Sus scrofa Phospholipid-transporting ATPase (ATP8B1)

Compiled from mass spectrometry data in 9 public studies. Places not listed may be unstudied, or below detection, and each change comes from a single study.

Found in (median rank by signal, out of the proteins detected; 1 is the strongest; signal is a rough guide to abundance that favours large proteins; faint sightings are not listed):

- anterior pituitary cells | #560 of 6400 (1 study)
- cecum | #780 of 3500 (1 study)
- stomach pylorus | #980 of 3000 (1 study)
- proximal colon | #1100 of 3500 (1 study)
- duodenum | #1200 of 3500 (1 study)
- stomach fundus | #1100 of 2400 (1 study)
- jejunum | #1400 of 3500 (1 study)
- pancreas | #3200 of 6500 (2 studies, 3000 to 3500)
- pancreatic ductal organoids | #5700 of 8300 (1 study)

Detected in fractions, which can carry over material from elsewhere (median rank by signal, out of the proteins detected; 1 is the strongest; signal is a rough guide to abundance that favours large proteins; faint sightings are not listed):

- gastric parietal cells, tubulovesicles | #380 of 2400 (1 study)
- gastric parietal cells, stimulation-associated vesicles | #400 of 2400 (1 study)
- seminal plasma, extracellular vesicles | #350 of 1700 (3 studies, 320 to 370)